## Mouse incisor dental epithelium at postnatal day 6: cytoplasmic fraction proteome (control) (1 to 263 of 791)

The dental epithelium was dissected from the lower incisors of 6-day-old control mouse pups and split into cytoplasmic and nuclear fractions. This epithelium contains the ameloblasts, the cells that secrete the enamel matrix. The controls carry floxed Nogo-A alleles without Cre recombinase. Nogo-A is a reticulon-family protein best known as an inhibitor of neurite outgrowth.

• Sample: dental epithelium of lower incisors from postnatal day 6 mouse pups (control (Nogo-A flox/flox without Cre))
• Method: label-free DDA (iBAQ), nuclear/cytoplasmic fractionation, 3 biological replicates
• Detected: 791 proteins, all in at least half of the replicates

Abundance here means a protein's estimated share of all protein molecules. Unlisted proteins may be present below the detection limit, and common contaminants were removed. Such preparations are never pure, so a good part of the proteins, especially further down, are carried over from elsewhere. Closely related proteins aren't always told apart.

| Gene | Protein | Share (%) | Seen in | Usual location |
| --- | --- | --- | --- | --- |
| Ptma | Prothymosin alpha | 17 | 3/3 | nucleus |
| Hmgb1 | High mobility group protein B1 | 6.8 | 3/3 | nucleus and cytoplasm |
| Actg1 | Actin, cytoplasmic 2 | 6.5 | 3/3 | cytoplasm and cytoskeleton |
| Rplp2 | Large ribosomal subunit protein P2 | 2.8 | 3/3 |  |
| Ptms | Parathymosin | 2.4 | 3/3 |  |
| Anxa5 | Annexin A5 | 1.9 | 3/3 |  |
| Mdh1 | Malate dehydrogenase, cytoplasmic | 1.7 | 3/3 | cytoplasm and cytosol |
| H4c1 | Histone H4 | 1.6 | 3/3 | nucleus and chromosome |
| P4hb | Protein disulfide-isomerase | 1.5 | 3/3 | endoplasmic reticulum and melanosome |
| Gapdh | Glyceraldehyde-3-phosphate dehydrogenase | 1.2 | 3/3 | cytoplasm and cytosol |
| Calm3/Calm2/Calm1 | Calmodulin-3 | 1.1 | 3/3 | cytoplasm and cytoskeleton |
| Eno1 | Alpha-enolase | 0.95 | 3/3 | cytoplasm and cell membrane |
| Hspa5 | Endoplasmic reticulum chaperone BiP | 0.91 | 3/3 | endoplasmic reticulum and melanosome |
| Tuba1a/Tuba1b/Tuba1c/… | Tubulin alpha-1A chain | 0.85 | 3/3 | cytoplasm and cytoskeleton |
| Mbnl1 | Muscleblind-like protein 1 | 0.84 | 3/3 | nucleus and cytoplasm |
| H3-3a/H3c2/H3c1/… | Histone H3.3 | 0.83 | 3/3 | nucleus and chromosome |
| Hnrnpc | Heterogeneous nuclear ribonucleoproteins C1/C2 | 0.74 | 3/3 | nucleus |
| Ranbp1 | Ran-specific GTPase-activating protein | 0.67 | 3/3 |  |
| Atp1a1 | Sodium/potassium-transporting ATPase subunit alpha-1 | 0.65 | 3/3 | cell membrane and basolateral cell membrane |
| Hspa8 | Heat shock cognate 71 kDa protein | 0.61 | 3/3 | cytoplasm and melanosome |
| Hspd1 | 60 kDa heat shock protein, mitochondrial | 0.61 | 3/3 | mitochondrion |
| Rab1a | Ras-related protein Rab-1A | 0.6 | 3/3 | Golgi and endoplasmic reticulum |
| Calr | Calreticulin | 0.52 | 3/3 | endoplasmic reticulum and cytoplasm |
| Hsp90ab1 | Heat shock protein HSP 90-beta | 0.51 | 3/3 | cytoplasm and melanosome |
| Rab11b/Rab11a | Ras-related protein Rab-11B | 0.49 | 3/3 | recycling endosome membrane and cytoplasmic vesicle |
| Arhgdia | Rho GDP-dissociation inhibitor 1 | 0.47 | 3/3 | cytoplasm |
| Prdx2 | Peroxiredoxin-2 | 0.45 | 3/3 | cytoplasm |
| Atp5f1b | ATP synthase F(1) complex catalytic subunit beta, mitochondrial | 0.43 | 3/3 | mitochondrion |
| Pgk1 | Phosphoglycerate kinase 1 | 0.42 | 3/3 | cytoplasm and cytosol |
| Ldhb | L-lactate dehydrogenase B chain | 0.41 | 3/3 | cytoplasm and mitochondrion |
| Rps27a/Uba52/Ubb/… | Ubiquitin-ribosomal protein eS31 fusion protein | 0.4 | 3/3 | cytoplasm and nucleus |
| Ywhaz | 14-3-3 protein zeta/delta | 0.4 | 3/3 | cytoplasm and melanosome |
| Tubb4b/Tubb4a | Tubulin beta-4B chain | 0.38 | 3/3 | cytoplasm and cytoskeleton |
| Pdia3 | Protein disulfide-isomerase A3 | 0.36 | 3/3 | endoplasmic reticulum and melanosome |
| Smap | Small acidic protein | 0.35 | 3/3 |  |
| Ambn | Ameloblastin | 0.35 | 3/3 | secreted and extracellular space |
| Ppia | Peptidyl-prolyl cis-trans isomerase A | 0.34 | 3/3 | cytoplasm and secreted |
| Arf1/Arf3/Arf2 | ADP-ribosylation factor 1 | 0.34 | 3/3 | Golgi and synapse |
| Ldha | L-lactate dehydrogenase A chain | 0.34 | 3/3 | cytoplasm |
| Cyb5r3 | NADH-cytochrome b5 reductase 3 | 0.33 | 3/3 | endoplasmic reticulum and mitochondrion |
| Srsf2 | Serine/arginine-rich splicing factor 2 | 0.32 | 3/3 | nucleus and nucleoplasm |
| Actbl2 | Beta-actin-like protein 2 | 0.32 | 2/3 | cytoplasm and cytoskeleton |
| Slc25a3 | Solute carrier family 25 member 3 | 0.3 | 3/3 | mitochondrion |
| Nucks1 | Nuclear ubiquitous casein and cyclin-dependent kinase substrate 1 | 0.29 | 3/3 | nucleus and chromosome |
| Pfn1 | Profilin-1 | 0.28 | 3/3 | cytoplasm and cytoskeleton |
| Fabp5 | Fatty acid-binding protein 5 | 0.27 | 3/3 | cytoplasm and nucleus |
| Tubb5 | Tubulin beta-5 chain | 0.27 | 3/3 | cytoplasm and cytoskeleton |
| Tpi1 | Triosephosphate isomerase | 0.27 | 3/3 | cytoplasm |
| Hsp90b1 | Endoplasmin | 0.26 | 3/3 | endoplasmic reticulum and sarcoplasmic reticulum lumen |
| Srsf1 | Serine/arginine-rich splicing factor 1 | 0.25 | 3/3 | cytoplasm and nucleus |
| Aco2 | Aconitate hydratase, mitochondrial | 0.25 | 3/3 | mitochondrion |
| Tpt1 | Translationally-controlled tumor protein | 0.24 | 3/3 | cytoplasm |
| Pkm | Pyruvate kinase PKM | 0.24 | 3/3 | cytoplasm and nucleus |
| Fth1 | Ferritin heavy chain | 0.24 | 3/3 | cytoplasm and cytoplasmic vesicle |
| Aldh2 | Aldehyde dehydrogenase, mitochondrial | 0.24 | 3/3 | mitochondrion |
| Alpl | Alkaline phosphatase, tissue-nonspecific isozyme | 0.23 | 3/3 | cell membrane and extracellular vesicle membrane |
| Lgals1 | Galectin-1 | 0.23 | 3/3 | secreted and extracellular space |
| Atp1b3 | Sodium/potassium-transporting ATPase subunit beta-3 | 0.23 | 3/3 | apical cell membrane and basolateral cell membrane |
| Gnb1 | Guanine nucleotide-binding protein G(I)/G(S)/G(T) subunit beta-1 | 0.23 | 3/3 |  |
| Gnai2 | Guanine nucleotide-binding protein G(i) subunit alpha-2 | 0.23 | 3/3 | cytoplasm and cytoskeleton |
| Hbb-b1/Hbb-b2 | Hemoglobin subunit beta-1 | 0.23 | 3/3 |  |
| Rhog | Rho-related GTP-binding protein RhoG | 0.22 | 3/3 | cell membrane |
| Atp5f1a | ATP synthase F(1) complex subunit alpha, mitochondrial | 0.22 | 3/3 | mitochondrion and cell membrane |
| Pgam1 | Phosphoglycerate mutase 1 | 0.21 | 3/3 |  |
| Cfl1 | Cofilin-1 | 0.2 | 3/3 | nucleus and cytoplasm |
| Tmed10 | Transmembrane emp24 domain-containing protein 10 | 0.2 | 3/3 | endoplasmic reticulum and Golgi |
| Rplp1 | Large ribosomal subunit protein P1 | 0.2 | 3/3 |  |
| Ifitm3 | Interferon-induced transmembrane protein 3 | 0.19 | 3/3 | cell membrane and late endosome membrane |
| Cotl1 | Coactosin-like protein | 0.19 | 3/3 | cytoplasm and cytoskeleton |
| Rab6a | Ras-related protein Rab-6A | 0.19 | 3/3 | Golgi and cytoplasmic vesicle |
| Slc24a4 | Sodium/potassium/calcium exchanger 4 | 0.18 | 3/3 | cell membrane and cytoplasm |
| Canx | Calnexin | 0.18 | 3/3 | endoplasmic reticulum and mitochondrion |
| Txndc17 | Thioredoxin domain-containing protein 17 | 0.18 | 3/3 | cytoplasm |
| Etfb | Electron transfer flavoprotein subunit beta | 0.17 | 3/3 | mitochondrion |
| Tfrc | Transferrin receptor protein 1 | 0.17 | 3/3 | cell membrane and melanosome |
| Sfn | 14-3-3 protein sigma | 0.17 | 3/3 | cytoplasm and nucleus |
| Rab7a | Ras-related protein Rab-7a | 0.17 | 3/3 | cytoplasmic vesicle and phagosome membrane |
| Rab2a | Ras-related protein Rab-2A | 0.16 | 3/3 | endoplasmic reticulum and melanosome |
| Vcp | Transitional endoplasmic reticulum ATPase | 0.16 | 3/3 | cytoplasm and cytosol |
| Slc25a4 | ADP/ATP translocase 1 | 0.16 | 3/3 | mitochondrion and membrane |
| Calb1 | Calbindin | 0.16 | 3/3 |  |
| Prdx1 | Peroxiredoxin-1 | 0.15 | 3/3 | cytoplasm |
| Anxa6 | Annexin A6 | 0.15 | 3/3 | cytoplasm and melanosome |
| Jup | Junction plakoglobin | 0.15 | 3/3 | cell junction and adherens junction |
| Txn | Thioredoxin | 0.15 | 3/3 | nucleus and cytoplasm |
| Rpsa | Small ribosomal subunit protein uS2 | 0.14 | 3/3 | cell membrane and cytoplasm |
| Actn4 | Alpha-actinin-4 | 0.14 | 3/3 | nucleus and cytoplasm |
| Sdha | Succinate dehydrogenase [ubiquinone] flavoprotein subunit, mitochondrial | 0.14 | 3/3 | mitochondrion |
| Anxa4 | Annexin A4 | 0.13 | 3/3 | zymogen granule membrane |
| Oat | Ornithine aminotransferase, mitochondrial | 0.13 | 3/3 | mitochondrion |
| Hspa9 | Stress-70 protein, mitochondrial | 0.13 | 3/3 | mitochondrion and nucleus |
| Oxct1 | Succinyl-CoA:3-ketoacid coenzyme A transferase 1, mitochondrial | 0.13 | 3/3 | mitochondrion |
| Rhoa | Transforming protein RhoA | 0.12 | 3/3 | cell membrane and cytoplasm |
| Ckb | Creatine kinase B-type | 0.12 | 3/3 | cytoplasm and cytosol |
| Srsf5 | Serine/arginine-rich splicing factor 5 | 0.12 | 3/3 | nucleus |
| Irf6 | Interferon regulatory factor 6 | 0.12 | 3/3 | nucleus and cytoplasm |
| Amelx | Amelogenin, X isoform | 0.12 | 3/3 | secreted and extracellular space |
| Atp2a2 | Sarcoplasmic/endoplasmic reticulum calcium ATPase 2 | 0.12 | 3/3 | endoplasmic reticulum and sarcoplasmic reticulum membrane |
| Tkt | Transketolase | 0.11 | 3/3 |  |
| Gdi2 | Rab GDP dissociation inhibitor beta | 0.11 | 3/3 | cytoplasm and membrane |
| Ppic | Peptidyl-prolyl cis-trans isomerase C | 0.11 | 3/3 | cytoplasm |
| Hba | Hemoglobin subunit alpha | 0.11 | 3/3 |  |
| Aldoa | Fructose-bisphosphate aldolase A | 0.11 | 3/3 | cytoplasm and myofibril |
| Uba1 | Ubiquitin-like modifier-activating enzyme 1 | 0.11 | 3/3 | cytoplasm and mitochondrion |
| Nusap1 | Nucleolar and spindle-associated protein 1 | 0.11 | 3/3 | cytoplasm and nucleus |
| Prep | Prolyl endopeptidase | 0.11 | 3/3 | cytoplasm |
| Got1 | Aspartate aminotransferase, cytoplasmic | 0.11 | 3/3 | cytoplasm |
| Tf | Serotransferrin | 0.11 | 3/3 | secreted |
| Pcyox1 | Prenylcysteine oxidase 1 | 0.11 | 3/3 | lysosome |
| Ctsz | Cathepsin Z | 0.11 | 3/3 | lysosome |
| Vdac1 | Non-selective voltage-gated ion channel VDAC1 | 0.11 | 3/3 | mitochondrion and cell membrane |
| Calu | Calumenin | 0.11 | 3/3 | endoplasmic reticulum and Golgi |
| Ca2 | Carbonic anhydrase 2 | 0.11 | 2/3 | cytoplasm and cell membrane |
| Rab1b | Ras-related protein Rab-1B | 0.1 | 3/3 | cytoplasm and membrane |
| Rab5c | Ras-related protein Rab-5C | 0.1 | 3/3 | cell membrane and early endosome membrane |
| Ftl1 | Ferritin light chain 1 | 0.098 | 3/3 | cytoplasm and cytoplasmic vesicle |
| Zmpste24 | CAAX prenyl protease 1 homolog | 0.097 | 3/3 | endoplasmic reticulum and nucleus |
| Atp5f1d | ATP synthase F(1) complex subunit delta, mitochondrial | 0.096 | 3/3 | mitochondrion |
| Ywhae | 14-3-3 protein epsilon | 0.094 | 3/3 | nucleus and cytoplasm |
| Sptan1 | Spectrin alpha chain, non-erythrocytic 1 | 0.094 | 3/3 | cytoplasm and cytoskeleton |
| Gorasp2 | Golgi reassembly-stacking protein 2 | 0.089 | 3/3 | Golgi and endoplasmic reticulum |
| Cd44 | CD44 antigen | 0.088 | 3/3 | cell membrane and cell projection |
| Dsp | Desmoplakin | 0.088 | 3/3 | cell junction and desmosome |
| Atp1b1 | Sodium/potassium-transporting ATPase subunit beta-1 | 0.088 | 3/3 | cell membrane and apical cell membrane |
| Ctsd | Cathepsin D | 0.085 | 3/3 | lysosome and melanosome |
| Itgb1 | Integrin beta-1 | 0.085 | 3/3 | cell membrane and cell projection |
| Gsn | Gelsolin | 0.083 | 3/3 | cytoplasm and cytoskeleton |
| Adgra2 | Adhesion G protein-coupled receptor A2 | 0.081 | 3/3 | cell membrane and cell projection |
| Ahcy | Adenosylhomocysteinase | 0.081 | 3/3 | cytoplasm and melanosome |
| Wdr1 | WD repeat-containing protein 1 | 0.081 | 3/3 | cytoplasm and cytoskeleton |
| Srsf7 | Serine/arginine-rich splicing factor 7 | 0.08 | 3/3 | nucleus and cytoplasm |
| Clic1 | Chloride intracellular channel protein 1 | 0.078 | 3/3 | nucleus and cytoplasm |
| Rpl19 | Large ribosomal subunit protein eL19 | 0.078 | 3/3 | cytoplasm |
| Hspa4 | Heat shock 70 kDa protein 4 | 0.078 | 3/3 | cytoplasm |
| Hyou1 | Hypoxia up-regulated protein 1 | 0.077 | 3/3 | endoplasmic reticulum |
| Cd9 | CD9 antigen | 0.074 | 3/3 | cell membrane and membrane |
| Atp6v1a | V-type proton ATPase catalytic subunit A | 0.072 | 3/3 | cytoplasm and cytosol |
| Idh1 | Isocitrate dehydrogenase [NADP] cytoplasmic | 0.072 | 3/3 | cytoplasm and cytosol |
| Sod1 | Superoxide dismutase [Cu-Zn] | 0.071 | 3/3 | cytoplasm and nucleus |
| Scamp2 | Secretory carrier-associated membrane protein 2 | 0.071 | 3/3 | Golgi and recycling endosome membrane |
| Pls3 | Plastin-3 | 0.071 | 3/3 | cytoplasm |
| Etfa | Electron transfer flavoprotein subunit alpha, mitochondrial | 0.071 | 3/3 | mitochondrion |
| Ncl | Nucleolin | 0.07 | 3/3 | nucleus and nucleolus |
| Acaa2 | 3-ketoacyl-CoA thiolase, mitochondrial | 0.07 | 3/3 | mitochondrion |
| Rpl18 | Large ribosomal subunit protein eL18 | 0.07 | 3/3 | cytoplasm and cytosol |
| Rap1b | Ras-related protein Rap-1b | 0.07 | 3/3 | cell membrane and cytoplasm |
| S100a6 | Protein S100-A6 | 0.068 | 3/3 | nucleus and cytoplasm |
| Erp44 | Endoplasmic reticulum resident protein 44 | 0.067 | 3/3 | endoplasmic reticulum |
| Eef1g | Elongation factor 1-gamma | 0.067 | 3/3 |  |
| Txndc5 | Thioredoxin domain-containing protein 5 | 0.066 | 3/3 | endoplasmic reticulum |
| Ero1a | ERO1-like protein alpha | 0.066 | 3/3 | endoplasmic reticulum and Golgi |
| Mydgf | Myeloid-derived growth factor | 0.065 | 3/3 | secreted and endoplasmic reticulum |
| Ahsg | Alpha-2-HS-glycoprotein | 0.064 | 3/3 | secreted |
| Rab14 | Ras-related protein Rab-14 | 0.064 | 3/3 | recycling endosome and early endosome membrane |
| Arf4 | ADP-ribosylation factor 4 | 0.063 | 3/3 | Golgi and membrane |
| Pdia4 | Protein disulfide-isomerase A4 | 0.063 | 3/3 | endoplasmic reticulum and melanosome |
| Akr1b1 | Aldo-keto reductase family 1 member B1 | 0.063 | 3/3 | cytoplasm |
| Hnrnph1 | Heterogeneous nuclear ribonucleoprotein H | 0.062 | 3/3 | nucleus and nucleoplasm |
| Got2 | Aspartate aminotransferase, mitochondrial | 0.061 | 3/3 | mitochondrion and cell membrane |
| Hnrnpu | Heterogeneous nuclear ribonucleoprotein U | 0.06 | 3/3 | nucleus and chromosome |
| Cav1 | Caveolin-1 | 0.059 | 3/3 | Golgi and cell membrane |
| Serpinb5 | Serpin B5 | 0.058 | 3/3 | secreted and extracellular space |
| Pfn2 | Profilin-2 | 0.058 | 3/3 | cytoplasm and cytoskeleton |
| Slc25a5 | ADP/ATP translocase 2 | 0.058 | 3/3 | mitochondrion and membrane |
| Ncam1 | Neural cell adhesion molecule 1 | 0.058 | 3/3 | cell membrane |
| Anp32a | Acidic leucine-rich nuclear phosphoprotein 32 family member A | 0.057 | 3/3 | nucleus and cytoplasm |
| Vim | Vimentin | 0.057 | 3/3 | cytoplasm and cytoskeleton |
| Ide | Insulin-degrading enzyme | 0.056 | 3/3 | cytoplasm and cytosol |
| Dbi | Acyl-CoA-binding protein | 0.055 | 3/3 | endoplasmic reticulum and Golgi |
| Hsp90aa1 | Heat shock protein HSP 90-alpha | 0.055 | 3/3 | nucleus and cytoplasm |
| Rps8 | Small ribosomal subunit protein eS8 | 0.055 | 3/3 | cytoplasm and membrane |
| Rpl7 | Large ribosomal subunit protein uL30 | 0.055 | 3/3 | cytoplasm |
| Slc3a2 | Amino acid transporter heavy chain SLC3A2 | 0.055 | 3/3 | apical cell membrane and cell membrane |
| Ganab | Neutral alpha-glucosidase AB | 0.055 | 3/3 | endoplasmic reticulum and Golgi |
| Psmb6 | Proteasome subunit beta type-6 | 0.054 | 3/3 | cytoplasm and nucleus |
| Hnrnpf | Heterogeneous nuclear ribonucleoprotein F | 0.054 | 3/3 | nucleus and nucleoplasm |
| Ctsb | Cathepsin B | 0.054 | 3/3 | lysosome and melanosome |
| Rcn3 | Reticulocalbin-3 | 0.053 | 3/3 | endoplasmic reticulum |
| Tmx1 | Thioredoxin-related transmembrane protein 1 | 0.053 | 3/3 | endoplasmic reticulum and mitochondrion |
| Tmem165 | Putative divalent cation/proton antiporter TMEM165 | 0.052 | 3/3 | Golgi |
| Dstn | Destrin | 0.052 | 3/3 |  |
| Ahcyl2 | Putative adenosylhomocysteinase 3 | 0.052 | 3/3 | cytoplasm and microsome |
| Hspa1a/Hspa1b | Heat shock 70 kDa protein 1A | 0.052 | 3/3 | cytoplasm and nucleus |
| Lamp1 | Lysosome-associated membrane glycoprotein 1 | 0.051 | 3/3 | lysosome and endosome membrane |
| Serpinb6 | Serpin B6 | 0.051 | 3/3 | cytoplasm |
| Idh3a | Isocitrate dehydrogenase [NAD] subunit alpha, mitochondrial | 0.05 | 3/3 | mitochondrion |
| Taldo1 | Transaldolase | 0.05 | 3/3 | nucleus and cytoplasm |
| Set | Protein SET | 0.05 | 3/3 | cytoplasm and cytosol |
| Eif4a1 | Eukaryotic initiation factor 4A-I | 0.049 | 3/3 | cytoplasm and perinuclear region |
| Gpi | Glucose-6-phosphate isomerase | 0.049 | 3/3 | cytoplasm and secreted |
| St13 | Hsc70-interacting protein | 0.049 | 3/3 | cytoplasm |
| Ywhab | 14-3-3 protein beta/alpha | 0.048 | 3/3 | cytoplasm and melanosome |
| Anxa8 | Annexin A8 | 0.048 | 3/3 |  |
| Epb41l3 | Band 4.1-like protein 3 | 0.048 | 3/3 | cytoplasm and cytoskeleton |
| Cnn3 | Calponin-3 | 0.047 | 3/3 |  |
| Fabp4 | Fatty acid-binding protein, adipocyte | 0.047 | 2/3 | cytoplasm and nucleus |
| Gsto1 | Glutathione S-transferase omega-1 | 0.047 | 3/3 | cytoplasm and cytosol |
| Cul4a | Cullin-4A | 0.047 | 3/3 |  |
| Tardbp | TAR DNA-binding protein 43 | 0.046 | 3/3 | nucleus and cytoplasm |
| Poglut3 | Protein O-glucosyltransferase 3 | 0.046 | 2/3 | endoplasmic reticulum |
| Ran | GTP-binding nuclear protein Ran | 0.046 | 3/3 | nucleus and cytoplasm |
| M6pr | Cation-dependent mannose-6-phosphate receptor | 0.046 | 3/3 | lysosome |
| Ywhag | 14-3-3 protein gamma | 0.045 | 3/3 | cytoplasm and cytosol |
| Apmap | Adipocyte plasma membrane-associated protein | 0.045 | 3/3 | membrane |
| Esd | S-formylglutathione hydrolase | 0.045 | 3/3 | cytoplasm and cytoplasmic vesicle |
| Eef2 | Elongation factor 2 | 0.044 | 3/3 | cytoplasm and nucleus |
| Hras | GTPase HRas | 0.044 | 3/3 | cell membrane and Golgi |
| Lman1 | Protein ERGIC-53 | 0.043 | 3/3 | endoplasmic reticulum and Golgi |
| Tmsb4x | Thymosin beta-4 | 0.043 | 2/3 | cytoplasm and cytoskeleton |
| Scamp1 | Secretory carrier-associated membrane protein 1 | 0.043 | 3/3 | Golgi and recycling endosome membrane |
| Lamp2 | Lysosome-associated membrane glycoprotein 2 | 0.043 | 3/3 | lysosome and endosome membrane |
| Entpd1 | Ectonucleoside triphosphate diphosphohydrolase 1 | 0.043 | 3/3 | membrane and caveola |
| Lta4h | Leukotriene A-4 hydrolase | 0.043 | 3/3 | cytoplasm |
| Rack1 | Small ribosomal subunit protein RACK1 | 0.042 | 3/3 | cell membrane and cytoplasm |
| Selenbp1/Selenbp2 | Methanethiol oxidase | 0.042 | 3/3 | nucleus and cytoplasm |
| Shmt1 | Serine hydroxymethyltransferase, cytosolic | 0.042 | 3/3 | cytoplasm |
| Srsf3 | Serine/arginine-rich splicing factor 3 | 0.042 | 3/3 | nucleus and cytoplasm |
| Rnh1 | Ribonuclease inhibitor | 0.041 | 3/3 | cytoplasm and nucleus |
| Pon3 | Serum paraoxonase/lactonase 3 | 0.041 | 3/3 | secreted and extracellular space |
| Sar1b/Sar1a | Small COPII coat GTPase SAR1B | 0.041 | 3/3 | endoplasmic reticulum and Golgi |
| Pepd | Xaa-Pro dipeptidase | 0.041 | 3/3 |  |
| Pkd1l1 | Polycystin-1-like protein 1 | 0.04 | 2/3 | cell projection and cilium membrane |
| Marcks | Myristoylated alanine-rich C-kinase substrate | 0.04 | 3/3 | cell membrane and cytoplasm |
| Atp6v1b2 | V-type proton ATPase subunit B, brain isoform | 0.039 | 3/3 | apical cell membrane and melanosome |
| Anxa7 | Annexin A7 | 0.039 | 3/3 |  |
| Impa1 | Inositol monophosphatase 1 | 0.039 | 3/3 | cytoplasm |
| Aco1 | Cytoplasmic aconitate hydratase | 0.039 | 3/3 | cytoplasm and cytosol |
| Npl | N-acetylneuraminate lyase | 0.038 | 3/3 | cytoplasm |
| Mtco2 | Cytochrome c oxidase subunit 2 | 0.038 | 3/3 | mitochondrion |
| Cbx1 | Chromobox protein homolog 1 | 0.038 | 3/3 | nucleus |
| Rpl5 | Large ribosomal subunit protein uL18 | 0.038 | 3/3 | cytoplasm and nucleus |
| Bsg | Basigin | 0.038 | 3/3 | cell membrane and photoreceptor inner segment |
| Vamp3/Vamp2 | Vesicle-associated membrane protein 3 | 0.038 | 3/3 | early endosome membrane and recycling endosome membrane |
| Lgals7 | Galectin-7 | 0.038 | 3/3 | cytoplasm and nucleus |
| Scamp3 | Secretory carrier-associated membrane protein 3 | 0.038 | 3/3 | membrane |
| Psma5 | Proteasome subunit alpha type-5 | 0.038 | 3/3 | cytoplasm and nucleus |
| Psma3 | Proteasome subunit alpha type-3 | 0.037 | 3/3 | cytoplasm and nucleus |
| Snap23 | Synaptosomal-associated protein 23 | 0.036 | 3/3 | cell membrane and synapse |
| Etfdh | Electron transfer flavoprotein-ubiquinone oxidoreductase, mitochondrial | 0.036 | 3/3 | mitochondrion |
| Dnajc5 | DnaJ homolog subfamily C member 5 | 0.036 | 3/3 | cytoplasm and cytosol |
| Pnp | Purine nucleoside phosphorylase | 0.035 | 3/3 | cytoplasm |
| Capns1 | Calpain small subunit 1 | 0.035 | 3/3 | cytoplasm and cell membrane |
| Cap1 | Adenylyl cyclase-associated protein 1 | 0.035 | 3/3 | cell membrane |
| Gaa | Lysosomal alpha-glucosidase | 0.034 | 3/3 | lysosome |
| Thy1 | Thy-1 membrane glycoprotein | 0.034 | 3/3 | cell membrane |
| Rcn1 | Reticulocalbin-1 | 0.034 | 3/3 | endoplasmic reticulum |
| Ostf1 | Osteoclast-stimulating factor 1 | 0.034 | 3/3 | cytoplasm |
| Rplp0 | Large ribosomal subunit protein uL10 | 0.034 | 3/3 | nucleus and cytoplasm |
| Prdx4 | Peroxiredoxin-4 | 0.034 | 3/3 | cytoplasm and endoplasmic reticulum |
| Nap1l4 | Nucleosome assembly protein 1-like 4 | 0.034 | 3/3 | nucleus and cytoplasm |
| Rpl3 | Large ribosomal subunit protein uL3 | 0.033 | 3/3 | nucleus and nucleolus |
| Dpp3 | Dipeptidyl peptidase 3 | 0.033 | 3/3 | cytoplasm and cytosol |
| Twf1 | Twinfilin-1 | 0.033 | 3/3 | cytoplasm and cytoskeleton |
| Rac1 | Ras-related C3 botulinum toxin substrate 1 | 0.033 | 3/3 | cell membrane and melanosome |
| Rps18 | Small ribosomal subunit protein uS13 | 0.033 | 3/3 | cytoplasm |
| Psma6 | Proteasome subunit alpha type-6 | 0.032 | 3/3 | cytoplasm and nucleus |
| Itgav | Integrin alpha-V | 0.032 | 3/3 | cell membrane and cell junction |
| Msn | Moesin | 0.032 | 3/3 | cell membrane and cytoplasm |
| Cd63 | CD63 antigen | 0.032 | 3/3 | cell membrane and lysosome |
| Arl6ip5 | PRA1 family protein 3 | 0.032 | 2/3 | endoplasmic reticulum and cell membrane |
| Sec13 | Protein SEC13 homolog | 0.032 | 3/3 | cytoplasmic vesicle and copii-coated vesicle membrane |
| Arf5 | ADP-ribosylation factor 5 | 0.032 | 3/3 | Golgi and cytoplasm |
| Eef1d | Elongation factor 1-delta | 0.032 | 3/3 | nucleus |

The enamel matrix proteins ameloblastin and amelogenin are detected, consistent with secretory-stage ameloblasts. However, lumican (a mesenchymal matrix protein) and skeletal muscle actin outrank them, so the dissected epithelium carries some adjacent tissue. The list also holds abundant glycolytic enzymes and ER chaperones (BiP, protein disulfide-isomerase, calreticulin). High mobility group protein B1, core histones and hnRNP C also rank high, so the cytoplasmic fraction carries some nuclear material.